Proteins of a nitric oxide-reducing bacterial enrichment culture from a continuous bioreactor (1 to 219 of 3957)

A continuous bioreactor seeded with activated sludge from a municipal wastewater treatment plant was run anoxically for several years. Nitric oxide was supplied as the sole electron acceptor and formate as the electron donor, and the community came to be dominated by two previously undescribed betaproteobacteria of the family Sterolibacteriaceae, 'Candidatus Nitricoxidivorans perseverans' and 'Candidatus Nitricoxidireducens bremensis'. These organisms reduce nitric oxide with a cytochrome c-dependent NO reductase and reduce the resulting nitrous oxide to N2 with nitrous-oxide reductase. Proteins were identified against genomes assembled from the same community, and soluble and insoluble extracts were combined.

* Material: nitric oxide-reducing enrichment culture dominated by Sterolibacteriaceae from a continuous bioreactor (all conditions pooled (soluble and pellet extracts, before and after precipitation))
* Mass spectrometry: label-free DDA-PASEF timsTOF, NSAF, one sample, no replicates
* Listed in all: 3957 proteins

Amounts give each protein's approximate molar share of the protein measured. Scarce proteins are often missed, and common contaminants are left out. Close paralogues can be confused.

porin [bin1] (OHM77_12080): 3.9%; Sec-dependent nitrous-oxide reductase [bin1] (OHM77_06040): 1.1%; Sec-dependent nitrous-oxide reductase [bin1] (OHM77_06055): 1.1%; NAD(P)/FAD-dependent oxidoreductase [bin1] (OHM77_05740): 0.91%; Nitrite reductase [under95] (OHM77_06135): 0.76%; Uncharacterized protein (OHM77_09415): 0.71%; helix-turn-helix domain-containing protein [bin1] (OHM77_13580): 0.68%; pilin [bin1] (OHM77_12400): 0.59%; sulfurtransferase TusA family protein [bin1] (OHM77_12560): 0.59%; Uncharacterized protein (OHM77_13140): 0.59%; Uncharacterized protein (OHM77_13550): 0.56%; HU family DNA-binding protein [bin1] (OHM77_06890): 0.55%; elongation factor Tu [bin1] (OHM77_11540): 0.49%; elongation factor Tu [bin1] (OHM77_11605): 0.49%; acyl carrier protein [bin1] (OHM77_03335): 0.48%; c-type cytochrome [bin1] (OHM77_05735): 0.43%; outer membrane protein transport protein [bin1] (OHM77_12570): 0.43%; OmpA family protein [bin1] (OHM77_04370): 0.42%; adenylyl-sulfate reductase subunit beta [bin1] (OHM77_12500): 0.41%; DUF883 family protein [bin1] (OHM77_09615): 0.38%; peptidylprolyl isomerase [bin1] (OHM77_02315): 0.38%; thiosulfate oxidation carrier complex protein SoxZ [bin1] (OHM77_12475): 0.35%; adenylyl-sulfate reductase subunit alpha [bin1] (OHM77_12505): 0.35%; cold-shock protein [bin1] (OHM77_05080): 0.31%; 50S ribosomal protein L24 [bin1] (OHM77_11670): 0.29%; Cytochrome oxidase subunit II copper A binding domain-containing protein (OHM77_13135): 0.28%; elongation factor Tu [bin5] (OEL88_00685): 0.28%; elongation factor Tu [bin5] (OEL88_00620): 0.28%.
nitrate reductase catalytic subunit NapA [bin1] (OHM77_07745): 0.26%; Sec-independent protein translocase subunit TatA [bin1] (OHM77_06715): 0.25%; 50S ribosomal protein L7/L12 [bin1] (OHM77_11575): 0.25%; Sec-dependent nitrous-oxide reductase [bin6] (OEL86_15165): 0.24%; DUF2249 domain-containing protein [bin1] (OHM77_03040): 0.24%; ethylbenzene dehydrogenase-related protein [bin1] (OHM77_06130): 0.24%; TusE/DsrC/DsvC family sulfur relay protein [bin1] (OHM77_04440): 0.24%; 50S ribosomal protein L28 [bin1] (OHM77_05760): 0.24%; hypothetical protein [under95] (OHM77_12910): 0.24%; c-type cytochrome [bin1] (OHM77_06030): 0.23%; Sec-dependent nitrous-oxide reductase [bin5] (OEL88_07065): 0.23%; Sec-dependent nitrous-oxide reductase [bin5] (OEL88_07045): 0.23%; CZB domain-containing protein [bin1] (OHM77_05255): 0.23%; adenylyl-sulfate reductase subunit beta [bin5] (OEL88_07820): 0.23%; 30S ribosomal protein S10 [bin5] (OEL88_00615): 0.23%; 30S ribosomal protein S10 [bin1] (OHM77_11610): 0.23%; copper chaperone PCu(A)C [bin1] (OHM77_06065): 0.22%; peptidoglycan-associated lipoprotein Pal [bin3] (OEL83_15290): 0.22%; chaperonin GroEL [bin1] (OHM77_06925): 0.22%; 50S ribosomal protein L29 [bin1] (OHM77_11655): 0.21%; 50S ribosomal protein L34 [bin5] (OEL88_04520): 0.21%; 50S ribosomal protein L34 [bin7] (OEL49_10295): 0.21%; 50S ribosomal protein L34 [bin2] (OEL20_03065): 0.21%; 50S ribosomal protein L34 [bin6] (OEL86_16730): 0.21%; 50S ribosomal protein L34 [bin1] (OHM77_09225): 0.21%; peptidylprolyl isomerase [bin1] (OHM77_05285): 0.2%; BON domain-containing protein [bin1] (OHM77_11930): 0.2%; Hsp20/alpha crystallin family protein [bin1] (OHM77_11020): 0.2%.
adenylyl-sulfate reductase subunit beta [bin3] (OEL83_19480): 0.2%; 30S ribosomal protein S21 [bin1] (OHM77_07615): 0.2%; 30S ribosomal protein S5 [bin1] (OHM77_11700): 0.19%; 50S ribosomal protein L19 [bin1] (OHM77_12705): 0.19%; c-type cytochrome [bin1] (OHM77_03380): 0.19%; 50S ribosomal protein L5 [bin1] (OHM77_11675): 0.19%; dissimilatory-type sulfite reductase subunit alpha [bin1] (OHM77_04455): 0.19%; cytochrome c [bin1] (OHM77_06035): 0.18%; sulfurtransferase TusA family protein [bin5] (OEL88_07720): 0.18%; 50S ribosomal protein L32 [bin1] (OHM77_03360): 0.18%; ketol-acid reductoisomerase [bin1] (OHM77_12655): 0.18%; 50S ribosomal protein L25/general stress protein Ctc [bin1] (OHM77_08510): 0.18%; 30S ribosomal protein S8 [bin1] (OHM77_11685): 0.18%; 50S ribosomal protein L33 [bin1] (OHM77_05765): 0.18%; 50S ribosomal protein L2 [bin1] (OHM77_11630): 0.18%; ethylbenzene dehydrogenase-related protein [bin1] (OHM77_05730): 0.18%; prepilin-type N-terminal cleavage/methylation domain-containing protein [bin1] (OHM77_06875): 0.17%; 30S ribosomal protein S19 [bin1] (OHM77_11635): 0.17%; 50S ribosomal protein L14 [bin1] (OHM77_11665): 0.17%; 30S ribosomal protein S15 [bin1] (OHM77_04040): 0.17%; 50S ribosomal protein L9 [bin1] (OHM77_01485): 0.17%; Signal recognition particle subunit FFH/SRP54 (Srp54) (OHM77_08910): 0.17%; 50S ribosomal protein L22 [bin1] (OHM77_11640): 0.17%; elongation factor G [bin1] (OHM77_11600): 0.16%; transcription termination/antitermination protein NusG [bin1] (OHM77_11555): 0.16%; adenylate kinase [bin1] (OHM77_05025): 0.16%; adenylyl-sulfate reductase subunit alpha [bin2] (OEL20_08825): 0.16%; 30S ribosomal protein S7 [bin1] (OHM77_11595): 0.16%.
PilC/PilY family type IV pilus protein [bin1] (OHM77_12940): 0.16%; DNA-directed RNA polymerase subunit alpha [bin1] (OHM77_11745): 0.16%; Fe-S cluster assembly scaffold IscU [bin1] (OHM77_04135): 0.16%; 30S ribosomal protein S16 [bin1] (OHM77_12690): 0.16%; SPFH/Band 7/PHB domain protein [bin1] (OHM77_02690): 0.16%; thioredoxin TrxA [bin1] (OHM77_04885): 0.15%; acyl carrier protein [bin7] (OEL49_17135): 0.15%; adenylyl-sulfate reductase subunit beta [bin6] (OEL86_08640): 0.15%; adenylyl-sulfate reductase subunit beta [bin2] (OEL20_08820): 0.15%; adenylyl-sulfate reductase subunit alpha [bin5] (OEL88_07815): 0.15%; Type 4 fimbrial biogenesis protein PilX N-terminal domain-containing protein (OHM77_12935): 0.15%; elongation factor Tu [bin7] (OEL49_13635): 0.15%; cold-shock protein [bin3] (OEL83_00580): 0.15%; glycine zipper 2TM domain-containing protein [bin1] (OHM77_08885): 0.15%; 50S ribosomal protein L15 [bin1] (OHM77_11710): 0.15%; 50S ribosomal protein L4 [bin1] (OHM77_11620): 0.15%; adenylyl-sulfate reductase subunit alpha [bin6] (OEL86_08635): 0.15%; translation elongation factor Ts [bin1] (OHM77_02600): 0.15%; peptidoglycan-associated lipoprotein Pal [bin1] (OHM77_10805): 0.15%; 30S ribosomal protein S3 [bin1] (OHM77_11645): 0.14%; elongation factor Tu [bin2] (OEL20_11665): 0.14%; porin [bin5] (OEL88_11965): 0.14%; 30S ribosomal protein S6 [bin1] (OHM77_01500): 0.14%; 30S ribosomal protein S18 [bin5] (OEL88_12520): 0.14%; 30S ribosomal protein S18 [bin1] (OHM77_01490): 0.14%; single-stranded DNA-binding protein [bin1] (OHM77_11910): 0.14%; superoxide dismutase (OHM77_05070): 0.14%; 30S ribosomal protein S4 [bin1] (OHM77_11740): 0.14%.
flagellar basal body-associated FliL family protein [bin1] (OHM77_05530): 0.14%; DUF4384 domain-containing protein [bin1] (OHM77_09435): 0.14%; FAD-dependent oxidoreductase [bin1] (OHM77_09675): 0.14%; c-type cytochrome [bin2] (OEL20_04100): 0.14%; cold-shock protein [bin3] (OEL83_05510): 0.14%; preprotein translocase subunit YajC [bin1] (OHM77_06190): 0.14%; OmpH family outer membrane protein [bin1] (OHM77_02640): 0.13%; 50S ribosomal protein L6 [bin1] (OHM77_11690): 0.13%; F0F1 ATP synthase subunit B [bin1] (OHM77_09290): 0.13%; Cytochrome c7-like domain-containing protein (OHM77_01535): 0.13%; HU family DNA-binding protein [bin5] (OEL88_09460): 0.13%; chaperonin GroEL [bin5] (OEL88_00160): 0.13%; tetratricopeptide repeat protein [bin1] (OHM77_05270): 0.13%; trigger factor [bin1] (OHM77_03505): 0.13%; DUF3617 domain-containing protein [bin1] (OHM77_02330): 0.13%; HU family DNA-binding protein [bin1] (OHM77_03485): 0.13%; type I-C CRISPR-associated protein Cas7/Csd2 [bin1] (OHM77_01615): 0.13%; DUF2934 domain-containing protein [bin1] (OHM77_00485): 0.13%; peptidylprolyl isomerase [bin1] (OHM77_04190): 0.13%; HU family DNA-binding protein [bin7] (OEL49_05485): 0.12%; 30S ribosomal protein S1 [bin1] (OHM77_04300): 0.12%; sulfate adenylyltransferase [bin1] (OHM77_12495): 0.12%; molecular chaperone DnaK [bin1] (OHM77_05245): 0.12%; type I glutamate--ammonia ligase [bin1] (OHM77_10620): 0.12%; adenylyl-sulfate reductase subunit alpha [bin3] (OEL83_19485): 0.12%; autotransporter outer membrane beta-barrel domain-containing protein [bin1] (OHM77_09465): 0.12%; nitrate reductase cytochrome c-type subunit [bin1] (OHM77_07730): 0.12%; Penicillin-binding protein activator LpoB (OHM77_09755): 0.12%.
50S ribosomal protein L3 [bin1] (OHM77_11615): 0.12%; VacJ family lipoprotein [bin1] (OHM77_06790): 0.12%; type I glyceraldehyde-3-phosphate dehydrogenase [bin1] (OHM77_06520): 0.12%; 50S ribosomal protein L1 [bin1] (OHM77_11565): 0.12%; DUF465 domain-containing protein [bin1] (OHM77_04870): 0.12%; 50S ribosomal protein L18 [bin1] (OHM77_11695): 0.12%; IscS subfamily cysteine desulfurase [bin1] (OHM77_04140): 0.12%; F0F1 ATP synthase subunit alpha [bin1] (OHM77_09300): 0.11%; 4Fe-4S dicluster domain-containing protein [bin1] (OHM77_01545): 0.11%; DUF3060 domain-containing protein (OHM77_09445): 0.11%; chaperonin GroEL [bin2] (OEL20_10025): 0.11%; elongation factor G [bin1] (OHM77_11500): 0.11%; hypothetical protein [bin3] (OEL83_18295): 0.11%; Secreted protein (OHM77_00830): 0.11%; NADP-dependent isocitrate dehydrogenase [bin1] (OHM77_12850): 0.11%; SurA N-terminal domain-containing protein [bin1] (OHM77_03475): 0.11%; co-chaperone GroES [bin1] (OHM77_06920): 0.11%; HU family DNA-binding protein [bin6] (OEL86_10395): 0.11%; TolC family outer membrane protein [bin1] (OHM77_08075): 0.11%; 50S ribosomal protein L16 [bin1] (OHM77_11650): 0.11%; 50S ribosomal protein L23 [bin1] (OHM77_11625): 0.11%; dissimilatory-type sulfite reductase subunit beta [bin1] (OHM77_04460): 0.11%; Sec-dependent nitrous-oxide reductase [bin2] (OEL20_04110): 0.11%; 30S ribosomal protein S14 [bin1] (OHM77_11680): 0.11%; HU family DNA-binding protein [bin5] (OEL88_09530): 0.11%; nickel-dependent hydrogenase large subunit [bin1] (OHM77_09005): 0.11%; Re/Si-specific NAD(P)(+) transhydrogenase subunit alpha [bin1] (OHM77_06680): 0.11%; hydrogenase small subunit [bin1] (OHM77_09020): 0.11%.
succinate--CoA ligase subunit alpha [bin1] (OHM77_12345): 0.11%; DNA-directed RNA polymerase subunit beta' [bin1] (OHM77_11585): 0.11%; chaperonin GroEL [bin6] (OEL86_07230): 0.1%; elongation factor Tu [bin8] (OEL53_12070): 0.1%; elongation factor Tu [bin8] (OEL53_11335): 0.1%; dissimilatory-type sulfite reductase subunit alpha [bin3] (OEL83_02215): 0.1%; response regulator [bin1] (OHM77_07905): 0.1%; cytochrome-c oxidase, cbb3-type subunit II [bin1] (OHM77_12970): 0.1%; 50S ribosomal protein L22 [bin5] (OEL88_00585): 0.1%; 50S ribosomal protein L27 [bin1] (OHM77_11200): 0.1%; outer membrane protein assembly factor BamC [bin1] (OHM77_13545): 0.1%; porin [bin6] (OEL86_12800): 0.1%; 50S ribosomal protein L5 [bin6] (OEL86_17225): 0.1%; 50S ribosomal protein L5 [bin2] (OEL20_11595): 0.1%; nucleoside-diphosphate kinase [bin1] (OHM77_03980): 0.1%; Uncharacterized protein (OHM77_09655): 0.1%; 50S ribosomal protein L7/L12 [bin5] (OEL88_00650): 0.1%; type IV pilus secretin PilQ [bin1] (OHM77_11460): 0.1%; NAD(P)-binding protein [bin1] (OHM77_04495): 0.1%; Uncharacterized protein (OHM77_08835): 0.1%; DUF2782 domain-containing protein [bin1] (OHM77_10295): 0.1%; CBS domain-containing protein [bin1] (OHM77_09270): 0.1%; phosphopyruvate hydratase [bin1] (OHM77_03055): 0.099%; 2-isopropylmalate synthase [bin1] (OHM77_12670): 0.099%; cold-shock protein [bin1] (OHM77_08475): 0.099%; recombinase RecA [bin1] (OHM77_09790): 0.099%; 30S ribosomal protein S15 [bin5] (OEL88_10590): 0.099%; 50S ribosomal protein L5 [bin5] (OEL88_00550): 0.098%.
Tol-Pal system beta propeller repeat protein TolB [bin1] (OHM77_10810): 0.098%; 30S ribosomal protein S8 [bin2] (OEL20_11585): 0.098%; methyl-accepting chemotaxis protein [bin1] (OHM77_05235): 0.097%; sulfate adenylyltransferase [bin3] (OEL83_20810): 0.097%; 2-oxoacid:acceptor oxidoreductase subunit alpha [bin1] (OHM77_12800): 0.097%; FAD-binding protein [bin1] (OHM77_12775): 0.097%; transcription termination/antitermination protein NusG [bin7] (OEL49_13685): 0.097%; nickel-responsive transcriptional regulator NikR [bin6] (OEL86_00310): 0.096%; Lipoprotein (OHM77_00835): 0.096%; Sec-dependent nitrous-oxide reductase [bin7] (OEL49_01660): 0.096%; 30S ribosomal protein S9 [bin1] (OHM77_11125): 0.096%; RNA polymerase-binding protein DksA [bin1] (OHM77_04030): 0.096%; DUF3365 domain-containing protein [bin1] (OHM77_09325): 0.096%; triose-phosphate isomerase [bin1] (OHM77_13365): 0.095%; sulfurtransferase complex subunit TusD [bin1] (OHM77_04465): 0.095%; Entry exclusion lipoprotein TrbK (OHM77_04530): 0.095%; 50S ribosomal protein L14 [bin6] (OEL86_17215): 0.095%; outer membrane protein assembly factor BamA [bin1] (OHM77_02635): 0.095%; NAD(P)/FAD-dependent oxidoreductase [bin2] (OEL20_10815): 0.095%; Uncharacterized protein (OHM77_09425): 0.095%; protein-export chaperone SecB [bin1] (OHM77_10875): 0.095%; 30S ribosomal protein S7 [bin6] (OEL86_19375): 0.094%; 30S ribosomal protein S7 [bin2] (OEL20_19680): 0.094%.

Nitrous-oxide reductase ranks near the top for both dominant organisms, alongside nitrite reductase and the periplasmic nitrate reductase NapA, consistent with a culture respiring nitrogen oxides. Adenylyl-sulfate reductase subunits, SoxZ and DsrC-family sulfur relay proteins are also prominent, pointing to active sulfur-compound metabolism. Each organism carries two identical or nearly identical nosZ copies that peptides cannot tell apart, so paired nitrous-oxide reductase entries share the same value. Values are normalized spectral abundance factors, shares of the total detected protein rather than amounts. The replicates are repeat measurements of a single biomass sample taken on one day.